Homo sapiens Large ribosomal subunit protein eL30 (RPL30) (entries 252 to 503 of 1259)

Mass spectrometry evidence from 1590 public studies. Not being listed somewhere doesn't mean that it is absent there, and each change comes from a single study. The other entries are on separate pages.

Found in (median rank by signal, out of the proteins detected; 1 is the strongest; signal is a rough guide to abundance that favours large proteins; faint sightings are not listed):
MM.1S cells  rank 370 of 5600 (8 studies, middle half 170 to 570)
CD34+ hematopoietic stem/progenitor cells  rank 420 of 7000 (1 study)
choroid plexus organoids  rank 400 of 6300 (1 study)
Huh7 cells (Homo sapiens with MERS coronavirus)  rank 410 of 6900 (1 study)
low-grade serous ovarian carcinoma cell lines  rank 370 of 5500 (1 study)
iPSC-derived neural stem cells  rank 200 of 1500 (1 study)
LGG275 astrocytoma cells  rank 370 of 5300 (1 study)
PANC-1 cells  rank 310 of 3800 (10 studies, middle half 190 to 380)
Caco-2 cells  rank 340 of 4500 (7 studies, 260 to 3000)
IMR-90 cells  rank 440 of 7500 (1 study)
MCF10A cells  rank 300 of 3400 (11 studies, middle half 190 to 550)
OCI-AML2 cells  rank 370 of 5200 (2 studies, 130 to 600)
NCH82 cells  rank 260 of 2600 (1 study)
peripheral blood leukocytes  rank 320 of 4100 (1 study)
HMy2.C1R cells  rank 450 of 7700 (1 study)
ALL-SIL cells  rank 290 of 3300 (1 study)
KG-1 cells  rank 400 of 6000 (1 study)
oral squamous cell carcinoma  rank 350 of 4600 (1 study)
LOUCY cells  rank 310 of 3600 (1 study)
JSQ-3 cells  rank 290 of 3300 (1 study)
RPE1 cells  rank 280 of 3000 (6 studies, 130 to 610)
iPSC-derived neural stem cells (Homo sapiens with Zika virus)  rank 200 of 1500 (1 study)
SaOS-2 cells  rank 430 of 7000 (1 study)
kidney endothelial cells  rank 480 of 8500 (1 study)
pancreas  rank 310 of 3600 (6 studies, 260 to 580)
Huh-7 Lunet cells  rank 270 of 2700 (1 study)
NT2 cells  rank 410 of 6100 (2 studies, 360 to 460)
vertebra bone marrow  rank 390 of 5400 (1 study)
SW48 cells  rank 310 of 3400 (1 study)
A549-ACE2 cells (Homo sapiens with Severe acute respiratory syndrome-related coronavirus)  rank 400 of 5700 (1 study)
LX-2 cells  rank 450 of 7300 (2 studies, 260 to 650)
Caki-2 cells  rank 240 of 2100 (2 studies, 200 to 290)
C-33 A cells  rank 200 of 1400 (1 study)
SNU-475 cells  rank 170 of 1000 (1 study)
gastric cancer cell lines  rank 460 of 7500 (1 study)
iPSC-derived neurons  rank 440 of 6800 (6 studies, 130 to 690)
myotubes  rank 320 of 3700 (2 studies, 290 to 360)
naive B cells  rank 310 of 3300 (2 studies, 300 to 320)
HFE145 cells  rank 260 of 2400 (1 study)
ovary  rank 320 of 3600 (2 studies, 280 to 370)
K029A cells  rank 440 of 6600 (1 study)
dental pulp stem cells  rank 360 of 4400 (1 study)
OECM-1 cells  rank 440 of 6700 (1 study)
C1R cells  rank 260 of 2200 (1 study)
451Lu cells  rank 340 of 4000 (1 study)
olfactory mucosa  rank 320 of 3300 (1 study)
renal proximal tubular epithelial cells  rank 470 of 7500 (1 study)
SK-N-SH cells (Homo sapiens with Severe acute respiratory syndrome coronavirus 2)  rank 380 of 4600 (1 study)
AML cells  rank 420 of 5800 (4 studies, 190 to 700)
HCT116 cells  rank 400 of 5300 (33 studies, middle half 260 to 640)
ovarian tumor  rank 480 of 7300 (3 studies, 270 to 510)
patient-derived glioblastoma cells  rank 360 of 4100 (1 study)
Caki-1 cells  rank 260 of 2200 (3 studies, 220 to 280)
blood outgrowth endothelial cells  rank 510 of 8300 (1 study)
umbilical vein endothelial cells  rank 360 of 4100 (6 studies, 130 to 550)
3D bone model  rank 320 of 3300 (1 study)
renal proximal tubular epithelial cells (Homo sapiens with BK polyomavirus)  rank 490 of 7500 (1 study)
HPDE cells  rank 280 of 2500 (1 study)
MO3.13 cells  rank 240 of 1800 (4 studies, 210 to 1100)
T-REx-293 cells  rank 470 of 7100 (2 studies, 370 to 580)
pelvis  rank 420 of 5400 (1 study)
GAMG cells  rank 470 of 7000 (2 studies, 300 to 650)
Purkinje cells  rank 330 of 3400 (1 study)
T-ALL cells  rank 400 of 4800 (2 studies, 140 to 650)
BxPC-3 cells  rank 310 of 2800 (4 studies, 200 to 420)
kidney tubular epithelial cells  rank 550 of 9200 (1 study)
SW1990 cells  rank 480 of 7000 (1 study)
U-87 MG cells  rank 420 of 5200 (4 studies, 210 to 720)
colon goblet cells  rank 480 of 6800 (1 study)
HPAF-II cells  rank 360 of 3800 (2 studies, 330 to 390)
Panc 10.05 cells  rank 430 of 5500 (1 study)
MRC-5 cells  rank 350 of 3500 (3 studies, 310 to 390)
breast cell lines  rank 280 of 2300 (1 study)
U1 cells (Homo sapiens with Human immunodeficiency virus 1)  rank 480 of 6400 (1 study)
iPSC-derived neural stem cells (Homo sapiens with Dengue virus)  rank 230 of 1500 (1 study)
epidermal keratinocytes  rank 320 of 2900 (3 studies, 300 to 570)
LS1034 cells  rank 530 of 7900 (1 study)
AC16 cells (Homo sapiens with Severe acute respiratory syndrome coronavirus 2)  rank 400 of 4400 (1 study)
RD cells  rank 530 of 7700 (2 studies, 380 to 680)
A549 cells (Homo sapiens with Influenza A virus)  rank 500 of 7100 (4 studies, 340 to 1300)
U-937 cells  rank 420 of 4900 (7 studies, 190 to 1000)
A673 cells  rank 470 of 5900 (2 studies, 310 to 620)
skull bone marrow  rank 400 of 4300 (1 study)
A1847 cells  rank 400 of 4400 (1 study)
cardiac fibroblasts  rank 340 of 3200 (2 studies, 260 to 430)
C3A cells  rank 360 of 3400 (1 study)
keratinocytes  rank 390 of 4100 (6 studies, 340 to 710)
WPMY-1 cells  rank 340 of 3100 (1 study)
enteroids  rank 490 of 6300 (1 study)
RKO cells  rank 440 of 5200 (9 studies, middle half 350 to 580)
anterior lens capsule  rank 450 of 5500 (1 study)
kidney organoids  rank 380 of 3800 (2 studies, 220 to 540)
AMO-1 cells  rank 390 of 3900 (2 studies, 130 to 650)
distal colon  rank 240 of 1600 (1 study)
HaCaT cells (Homo sapiens with Human alphaherpesvirus 1)  rank 470 of 5800 (1 study)
HFFF-TERT fibroblasts (Homo sapiens with human cytomegalovirus)  rank 470 of 5800 (1 study)
pelvis bone marrow  rank 460 of 5500 (1 study)
induced neurons  rank 480 of 5900 (5 studies, 300 to 1700)
A431/CCKBR cells  rank 370 of 3500 (1 study)
Huh1 cells  rank 480 of 5900 (2 studies, 140 to 820)
CD34+ bone marrow cells  rank 400 of 4100 (1 study)
RT-112 cells  rank 320 of 2600 (2 studies, 37 to 600)
MKN cells  rank 300 of 2200 (1 study)
ChiPS4 cells  rank 390 of 3900 (1 study)
SIG-M5 cells  rank 480 of 5800 (1 study)
endothelial colony forming cells  rank 580 of 8300 (1 study)
293T cells  rank 470 of 5400 (2 studies, 270 to 670)
UM-UC-3 cells  rank 410 of 4100 (2 studies, 250 to 570)
OCI-AML5 cells  rank 490 of 5900 (1 study)
PL45 cells  rank 320 of 2500 (1 study)
CD4+ T cells  rank 460 of 5200 (4 studies, 280 to 1200)
EGI-1 cells  rank 490 of 5800 (1 study)
aortic endothelial cells  rank 500 of 6100 (2 studies, 300 to 710)
meibomian gland carcinoma cells  rank 400 of 3800 (1 study)
myoblasts (Homo sapiens with Zika virus)  rank 370 of 3300 (1 study)
iPSC-derived astrocytes (Homo sapiens with JC polyomavirus)  rank 560 of 7600 (1 study)
Calu-3 cells  rank 560 of 7400 (2 studies, 530 to 590)
HaCaT cells  rank 310 of 2300 (10 studies, middle half 200 to 450)
pheochromocytoma cells  rank 390 of 3600 (1 study)
proximal colon  rank 260 of 1600 (1 study)
alveolar type 2 epithelial cells  rank 340 of 2600 (1 study)
SeAx cells  rank 390 of 3500 (1 study)
HSMM-C3 cells  rank 420 of 4100 (1 study)
thyroid  rank 290 of 1900 (3 studies, 270 to 670)
SUM159PT cells  rank 490 of 5600 (6 studies, 18 to 1200)
H1975 cells  rank 360 of 3000 (1 study)
macrophages  rank 400 of 3600 (2 studies, 390 to 410)
EOL-1 cells  rank 510 of 5900 (1 study)
cancer-associated fibroblasts  rank 540 of 6700 (2 studies, 260 to 820)
CD3+ T cells  rank 370 of 3100 (1 study)
UT-7 cells  rank 520 of 5900 (1 study)
SKOV3-IP1 cells  rank 540 of 6300 (1 study)
skin fibroblasts  rank 460 of 4400 (7 studies, 87 to 1600)
cerebral organoids  rank 500 of 5400 (9 studies, middle half 410 to 730)
THP-1 macrophages  rank 390 of 3200 (11 studies, middle half 250 to 540)
tumor  rank 550 of 6200 (1 study)
fibroblasts (Homo sapiens with human cytomegalovirus)  rank 560 of 6600 (1 study)
placenta barrier model  rank 580 of 7000 (1 study)
AML blasts  rank 530 of 5800 (2 studies, 470 to 600)
CD4+CCR6+ T cells  rank 490 of 5000 (1 study)
NUGC cells  rank 330 of 2200 (1 study)
vertebra  rank 530 of 5700 (1 study)
NCI-H1568 cells  rank 590 of 7200 (1 study)
pancreatic neuroendocrine neoplasm  rank 590 of 7000 (1 study)
T24 cells  rank 460 of 4400 (4 studies, 130 to 1200)
KBM-7 cells  rank 610 of 7500 (1 study)
SUIT-2 cells  rank 340 of 2300 (2 studies, 320 to 360)
DKFZ-BT40 cells  rank 540 of 5600 (1 study)
exocrine pancreas  rank 540 of 5800 (2 studies, 380 to 700)
germinal vesicle oocytes  rank 550 of 6000 (1 study)
SD-1 cells  rank 540 of 5700 (1 study)
epithelial cells  rank 380 of 2900 (1 study)
EA.hy926 cells  rank 640 of 7900 (2 studies, 110 to 1200)
KM12L4a cells  rank 540 of 5600 (1 study)
colorectal tumor  rank 460 of 4000 (5 studies, 300 to 750)
KG-1a cells  rank 560 of 6000 (1 study)
bladder cancer cell lines  rank 500 of 4900 (1 study)
intervertebral disc (Homo sapiens with Mycobacterium tuberculosis)  rank 270 of 1400 (1 study)
colon organoids  rank 420 of 3300 (3 studies, 230 to 1200)
tumor-associated macrophages  rank 490 of 4700 (2 studies, 460 to 530)
pancreatic tumor epithelium  rank 410 of 3200 (1 study)
breast  rank 470 of 4200 (4 studies, 410 to 1000)
SK-OV-3 cells  rank 430 of 3400 (6 studies, 140 to 720)
endometrium  rank 460 of 4000 (1 study)
tonsil  rank 440 of 3600 (2 studies, 370 to 510)
MDA-MB-415 cells  rank 470 of 4000 (1 study)
chronic lymphocytic leukemia cells  rank 460 of 3800 (3 studies, 290 to 610)
Caco-2 cells (Homo sapiens with Severe acute respiratory syndrome coronavirus 2)  rank 530 of 5100 (4 studies, 430 to 980)
conventional CD4+ T cells  rank 410 of 3000 (1 study)
NALM-6 cells  rank 680 of 8100 (1 study)
NUGC-4 cells  rank 360 of 2300 (1 study)
PL-21 cells  rank 570 of 5700 (1 study)
OVCAR-8 cells  rank 580 of 6000 (3 studies, 160 to 2000)
menstrual blood-derived mesenchymal stem cells  rank 270 of 1300 (1 study)
RPMI-8226 cells  rank 520 of 4900 (3 studies, 160 to 830)
jejunal enterocytes  rank 590 of 6200 (1 study)
hTERT RPE-1 cells  rank 640 of 7100 (3 studies, 110 to 780)
HCC1937 cells  rank 480 of 4100 (1 study)
pancreatic duct-like organoids  rank 540 of 5200 (2 studies, 380 to 700)
COR-L24 cells  rank 700 of 8500 (1 study)
Hs 766T cells  rank 370 of 2400 (2 studies, 290 to 450)
U2OS cells  rank 530 of 4800 (20 studies, middle half 420 to 950)
amnion  rank 350 of 2100 (1 study)
BT40 cells  rank 520 of 4600 (1 study)
HPAC cells  rank 380 of 2400 (3 studies, 360 to 490)
jejunal mucosa  rank 610 of 6400 (1 study)
BT12 cells  rank 370 of 2400 (1 study)
PLB-985 cells  rank 590 of 5900 (1 study)
U251 cells  rank 570 of 5400 (3 studies, 330 to 650)
NCI-H1975 cells  rank 570 of 5500 (2 studies, 140 to 1000)
colorectal cancer organoids  rank 520 of 4600 (4 studies, 210 to 1400)
SCC61 cells  rank 440 of 3300 (1 study)
RH36 cells  rank 500 of 4300 (1 study)
thymus  rank 430 of 3100 (1 study)
embryo  rank 270 of 1200 (1 study)
pancreatic tumor  rank 550 of 5100 (4 studies, 320 to 1600)
iPSC-derived cardioids  rank 530 of 4600 (1 study)
olfactory neuroepithelial cells  rank 420 of 2900 (1 study)
cultured adipocytes  rank 610 of 6000 (1 study)
iPSC-derived cardiac cells  rank 650 of 6800 (1 study)
mesangial cells  rank 650 of 6800 (1 study)
293T cells (Homo sapiens with Severe acute respiratory syndrome coronavirus 2)  rank 690 of 7600 (1 study)
Mono-Mac-6 cells  rank 610 of 6000 (1 study)
MDA-MB-468 cells  rank 590 of 5600 (5 studies, 300 to 1300)
regulatory T cells  rank 440 of 3100 (1 study)
GP2d cells  rank 620 of 6200 (1 study)
jejunum  rank 100 of 160 (1 study)
RMG-1 cells  rank 400 of 2500 (1 study)
HFFF2 cells (Homo sapiens with Human betaherpesvirus 5)  rank 660 of 6800 (1 study)
monocyte-derived dendritic cells  rank 370 of 2100 (1 study)
Huh7 cells (Homo sapiens with Severe acute respiratory syndrome coronavirus 2)  rank 610 of 5900 (2 studies, 440 to 790)
HepaRG cells  rank 380 of 2200 (3 studies, 270 to 440)
RS4;11 cells  rank 610 of 5800 (1 study)
CD8+ T cells  rank 390 of 2400 (4 studies, 67 to 1200)
786-O cells  rank 320 of 1600 (3 studies, 160 to 340)
lung tumor  rank 560 of 4700 (5 studies, 250 to 1500)
carotid atherosclerotic plaque  rank 540 of 4400 (1 study)
decidua  rank 350 of 1900 (1 study)
pericytes  rank 660 of 6500 (1 study)
MEG-01 cells  rank 700 of 7300 (2 studies, 190 to 1200)
MKL-1 cells (Homo sapiens with Merkel cell polyomavirus)  rank 510 of 3900 (1 study)
MKN45 cells  rank 410 of 2400 (1 study)
peripheral blood mononuclear cells  rank 600 of 5200 (3 studies, 230 to 770)
SW480 and SW620 cells  rank 500 of 3700 (1 study)
OKF6/TERT1 cells  rank 530 of 4100 (1 study)
MEL202 R625G-DEG cells  rank 740 of 7900 (1 study)
OMM2.5 cells  rank 480 of 3400 (1 study)
HK-2 cells (Homo sapiens with Severe acute respiratory syndrome coronavirus 2)  rank 550 of 4300 (1 study)
HEL92.1.7 cells  rank 640 of 5800 (1 study)
dentate gyrus  rank 590 of 4900 (1 study)
activated CD4+ T cells  rank 490 of 3400 (1 study)
BPH1 cells  rank 340 of 1600 (1 study)
primary hepatocytes  rank 590 of 4900 (3 studies, 460 to 840)
cancer cell lines  rank 710 of 6900 (2 studies, 580 to 840)
mature monocyte-derived dendritic cells  rank 520 of 3800 (1 study)
UPMD2 cells  rank 480 of 3200 (1 study)
neuroblastoma cells  rank 410 of 2300 (2 studies, 410 to 420)
A-498 cells  rank 630 of 5300 (2 studies, 270 to 980)
monocyte-derived macrophages  rank 560 of 4300 (9 studies, middle half 270 to 660)
A549 cells (Homo sapiens with Severe acute respiratory syndrome coronavirus 2)  rank 550 of 4100 (4 studies, 330 to 940)
HLE-B3 cells  rank 590 of 4600 (1 study)
ovarian carcinoma  rank 570 of 4400 (1 study)
A549 cells (Homo sapiens with Human adenovirus C serotype 5)  rank 650 of 5600 (1 study)
MDA-MB-436 cells  rank 350 of 1600 (1 study)
OMM2.3 cells  rank 500 of 3300 (1 study)
92-1 cells  rank 470 of 2900 (1 study)
HFFF-TERT fibroblasts (Homo sapiens with Vaccinia virus)  rank 730 of 6900 (2 studies, 670 to 780)
iPSC-derived microglia  rank 600 of 4800 (4 studies, 420 to 1700)
Kasumi-1 cells  rank 580 of 4500 (3 studies, 220 to 820)
SKM-1 cells  rank 680 of 6000 (1 study)
BT-20 cells  rank 680 of 6000 (2 studies, 640 to 730)
ascending colon  rank 420 of 2300 (1 study)